# Aif1 (Allograft inflammatory factor 1) in Mus musculus [O70200]

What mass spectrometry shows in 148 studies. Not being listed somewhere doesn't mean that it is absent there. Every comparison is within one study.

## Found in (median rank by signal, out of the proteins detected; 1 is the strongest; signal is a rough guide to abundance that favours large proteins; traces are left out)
- splenic red pulp macrophages — no. 100 of 6400 (1 study)
- cultured microglia — no. 190 of 7000 (1 study)
- microglia — no. 240 of 6000 (9 studies, middle half 170 to 360)
- cortical GFP-negative cells — no. 300 of 3900 (2 studies, 260 to 350)
- dorsal root ganglion macrophages — no. 290 of 1900 (1 study)
- liver-recruited macrophages — no. 590 of 4600 (1 study)
- preosteoclasts — no. 930 of 5600 (1 study)
- intestinal dendritic cells — no. 310 of 580 (1 study)
- BV-2 cells — no. 1100 of 7100 (2 studies, 680 to 1500)
- J774A.1 cells — no. 1000 of 5900 (1 study)
- MutuDC cells — no. 1200 of 6400 (1 study)
- spleen — no. 1300 of 7000 (10 studies, middle half 880 to 1800)
- spinal cord macrophages — no. 1400 of 8400 (1 study)
- bone marrow-derived macrophages — no. 1500 of 6100 (9 studies, middle half 980 to 1900)
- immortalized bone marrow-derived macrophages — no. 1200 of 3900 (2 studies, 450 to 2000)
- bone marrow-derived dendritic cells — no. 1200 of 3200 (1 study)
- peritoneal macrophages — no. 1900 of 6800 (1 study)
- bone marrow — no. 2200 of 7600 (2 studies, 1400 to 3000)
- sublingual gland — no. 1600 of 3900 (1 study)
- thymus — no. 2300 of 7900 (2 studies, 2100 to 2500)
- intestine — no. 2300 of 7600 (3 studies, 1700 to 3100)
- forebrain — no. 2300 of 7600 (1 study)
- lung tumor — no. 2000 of 5500 (1 study)
- gonadal white adipocytes — no. 2300 of 7600 (1 study)
- subcutaneous white adipose tissue — no. 2300 of 7100 (2 studies, 1800 to 2900)
- large intestine — no. 2400 of 7300 (1 study)
- gonadal adipose tissue — no. 2400 of 6400 (1 study)
- macrophages — no. 2500 of 5500 (2 studies, 1500 to 3500)
- inhibitory forebrain neurons — no. 2100 of 3800 (1 study)
- neuroblastoma tumor — no. 3200 of 8200 (2 studies, 2100 to 4200)
- submandibular gland — no. 2200 of 3900 (1 study)
- stomach — no. 3200 of 7700 (2 studies, 3000 to 3400)
- peritoneal exudate cells — no. 2500 of 4700 (1 study)
- bone marrow monocytes — no. 2400 of 4100 (1 study)
- astrocytes — no. 3100 of 6800 (2 studies, 2000 to 4300)
- N9 microglia — no. 3100 of 6300 (1 study)
- lung — no. 3200 of 6600 (6 studies, 960 to 5100)
- colon (Mus musculus with Citrobacter rodentium) — no. 2700 of 4700 (1 study)
- bone marrow inflammatory monocytes — no. 3300 of 6700 (1 study)
- ileum — no. 3100 of 6100 (1 study)
- colon — no. 3800 of 8800 (3 studies, 1100 to 3800)
- cerebral cortex — no. 3600 of 7700 (2 studies, 2300 to 4800)
- epididymal white adipose tissue — no. 2800 of 4800 (3 studies, 2000 to 3900)
- Hoxb8-derived macrophages — no. 2900 of 5100 (2 studies, 2900 to 3000)
- liver — no. 3200 of 5800 (40 studies, middle half 2100 to 3600)
- liver sinusoidal endothelial cells — no. 3400 of 6500 (1 study)
- thalamus — no. 4000 of 8800 (1 study)
- spermatogonia — no. 3700 of 7300 (1 study)
- dentate gyrus — no. 3100 of 4700 (1 study)
- striatum — no. 3900 of 7700 (2 studies, 3300 to 4600)
- diaphragm — no. 3500 of 6100 (1 study)
- peritoneal mast cells — no. 3100 of 4700 (1 study)
- kidney — no. 3500 of 5900 (3 studies, 2900 to 3800)
- prefrontal cortex — no. 3800 of 6400 (1 study)
- hippocampus — no. 4000 of 6800 (5 studies, 3300 to 5100)
- cortical astrocytes — no. 3900 of 6500 (1 study)
- testis — no. 4800 of 9500 (2 studies, 3800 to 5700)
- sciatic nerve — no. 4100 of 7100 (2 studies, 3500 to 4700)
- small intestine — no. 3900 of 6000 (2 studies, 3400 to 4300)
- visceral adipose tissue — no. 4900 of 8700 (1 study)
- distal colon — no. 4100 of 6000 (1 study)
- pancreas — no. 4600 of 7400 (2 studies, 4500 to 4600)
- femur — no. 4300 of 6200 (1 study)
- cortex — no. 4500 of 6700 (1 study)
- skeletal muscle — no. 4800 of 7500 (2 studies, 3800 to 5800)
- brown adipose tissue — no. 4700 of 7000 (2 studies, 3900 to 5500)
- brain — no. 4900 of 7500 (7 studies, 3100 to 6700)
- subcutaneous adipose tissue — no. 5900 of 8700 (1 study)

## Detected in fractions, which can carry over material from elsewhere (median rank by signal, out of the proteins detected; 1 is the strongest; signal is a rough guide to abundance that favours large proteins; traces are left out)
- bone marrow neutrophils, neutrophil extracellular traps — no. 690 of 4600 (1 study)
- bone marrow, cytoplasm — no. 1400 of 7300 (1 study)
- bone marrow neutrophils, neutrophil extracellular traps (Mus musculus with SFTS virus) — no. 1100 of 4200 (1 study)
- gonadal white adipocytes, culture medium — no. 1800 of 6900 (1 study)
- bone marrow, membranes — no. 2200 of 8500 (1 study)
- brain microvessels, microvascular fragments — no. 2400 of 9100 (1 study)

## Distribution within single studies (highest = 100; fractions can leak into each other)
- cultured microglia 100, microglia 76, BV-2 cells 6
- spleen 100, bone marrow 39, subcutaneous white adipose tissue 33, liver 25, down to kidney 12
- striatum 100, frontal cortex 83, olfactory bulb 82, septum 80, down to cerebellum 41

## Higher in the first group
- GATA-2 -77 enhancer mutant vs wild type, in FACS-sorted blood progenitor cells from mice: 2.1-fold (n=3)
- Compound 27 Elovl1 inhibitor (5 days) vs vehicle, in cytoplasmic fraction of bone marrow cells from INR leukemic mice co-cultured with bone marrow endothelial cells: 2.9-fold (n=3)
- Compound 27 Elovl1 inhibitor (7 days) vs vehicle, in membrane fraction of bone marrow cells from INR leukemic mice co-cultured with bone marrow endothelial cells: 5.6-fold (n=3)
- LPS (10 ng/ml, 24 h) vs untreated, in bone marrow-derived macrophages differentiated in vitro with M-CSF from C57BL/6J mice: 1.5-fold (n=4)
- high-fat diet vs normal chow diet, in interscapular brown adipose tissue of mice: 1.8-fold (n=4)
- lysolecithin lesion at 7 dpi vs no injection, in corpus callosum of mice: quantified only in 7 dpi (n=4)
- lysolecithin lesion at 14 dpi vs no injection, in corpus callosum of mice: quantified only in 14 dpi (n=5)
- treated vs untreated, in distal colon of mice: 2.9-fold (n=8)
- spared nerve injury vs sham, 14 days after surgery, in L3-5 dorsal root ganglia of 4-week-old male mice: 1.5-fold (n=6)
- spared nerve injury vs sham, 14 days after surgery, in L3-5 dorsal root ganglia of 12-week-old female mice: 1.8-fold (n=5)
- heterozygous Chchd10 mutant knock-in vs wild type, in heart tissue of mice: 2.6-fold (n=4)
- Borcs7 knockout vs vector control, in Hoxb8-derived mouse macrophages: 1.7-fold (n=8)
- LPS (6 h) vs untreated, in immortalized mouse macrophages (wild type): 6.5-fold (n=3)
- LPS (24 h) vs untreated, in immortalized mouse macrophages (wild type): 4.7-fold (n=3)
- LPS (6 h) vs untreated, in MARCKS knockout cells, in immortalized mouse macrophages with CRISPR MARCKS knockout: 3-fold (n=3)
- LPS (24 h) vs untreated, in MARCKS knockout cells, in immortalized mouse macrophages with CRISPR MARCKS knockout: 2.9-fold (n=3)
- unilateral ureteral obstruction vs sham operation, in kidney of adult mice: quantified only in UUO (n=5)
- 4 weeks vs 1 week of age, in kidney of C57BL/6J mice: 2-fold (n=10)
- liver-specific Uox knockout vs control, in kidney of mice with hepatocyte-specific Uox deletion and control mice: 4.6-fold (n=6)
- AML1-ETO-driven vs MLL-AF9-driven leukemia, in leukemia stem cell-enriched GFP+Kit+ bone marrow cells from mice transplanted with LSK cells transduced with an oncogene: 7.8-fold (n=4)
- Slc6a6 (TauT) knockout vs wild type, in Lin-negative leukemia stem cells sorted from spleens of leukemic mice: 4.9-fold (n=5)
- CDAHFD vs regular chow, in liver of mice: 1.8-fold (n=6)
- CCl4 vs olive oil control, in liver of male C57BL/6 mice: 1.6-fold (n=3)
- hepatocyte Tsc1 knockout with RagA GTP vs wild type, in livers of adult female mice after 24 h fasting: 1.7-fold (n=4)
- advanced NASH (fibrotic) vs normal, in liver of mice: 2.5-fold (n=8)
- C26 tumour-bearing cachexia vs PBS control, both vehicle-treated, in liver of adult male CD2F1 mice: 2.3-fold (n=4)
- fast food-mimicking diet vs low-fat diet, both at 22 °C for 24 weeks, in liver of adult male mice: 1.6-fold (n=6)
- bleomycin-induced fibrosis at day 28 vs healthy day 0, in lung tissue of mice: 3-fold (n=4)
- LPS (100 ng/ml, 24 h) vs untrained, in macrophages differentiated in culture from mouse Hoxb8 progenitors with M-CSF: 1.9-fold (n=4)
- poly(I:C) (10 µg/ml, 24 h) vs untrained, in macrophages differentiated in culture from mouse Hoxb8 progenitors with M-CSF: 3.4-fold (n=4)
- cerulein-induced acute pancreatitis vs sham, in pancreas of mice: 2.5-fold (n=6)
- treated vs untreated, in proximal colon of mice: 2.8-fold (n=8)
- Pkp2 conditional knockout vs control, in right ventricle of mice: 2.3-fold (n=5)
- spared nerve injury vs sham surgery, 14 days after, in sciatic nerve of 4-week-old male mice: 2.4-fold (n=6)
- imiquimod with vehicle gel vs vehicle gel only, in back skin of adult mice: 4.5-fold (n=6)
- 4 weeks vs 1 week of age, in spleen of C57BL/6J mice: 2.2-fold (n=10)
- human aromatase overexpression (AROM+) vs wild type, in testis of 11-month-old male mice: 1.6-fold (n=3)

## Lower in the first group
- LPS plus dexamethasone vs LPS alone (24 h), in bone marrow-derived macrophages differentiated in vitro with M-CSF from C57BL/6J mice: 1.5-fold (n=4)
- CCDC134 knockout vs control sgRen, in Hoxb8-immortalized myeloid progenitors from C57BL/6 mice differentiated into macrophages in culture: 2.5-fold (n=4)
- Kdm5b knockout pool vs wild type, in immortalized adult-derived mouse microglial (IMG) cells: 2.3-fold (n=3)
- NPLC0393 vs no NPLC0393, both with CCl4, in liver of male C57BL/6 mice: 1.7-fold (n=3)
- 24 h 2D culture of primary hepatocytes vs whole liver, in primary hepatocytes isolated from liver of adult male C57BL/6NTac mice and 2D-cultured vs liver of adult male C57BL/6NTac mice: quantified only in Liver (n=8)
- zileuton vs vehicle gel, both with imiquimod, in back skin of adult mice: 1.6-fold (n=6)
- cold (5 °C) vs thermoneutral (30 °C), 3 weeks, in subcutaneous white adipose tissue of male C57BL/6J mice: 2.2-fold (n=5)

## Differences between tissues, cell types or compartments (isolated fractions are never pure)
- cerebellum vs frontal cortex, in Mus musculus: 2-fold lower (n=8)
- GFP-positive interneurons vs GFP-negative cells, both from sham mice, in Mus musculus: 14-fold lower (n=6)
- GFP-positive interneurons vs GFP-negative cells, both sham, in Mus musculus: 2.4-fold lower (n=6)
- pDC vs cDC1, in Mus musculus: 5.5-fold lower (n=4)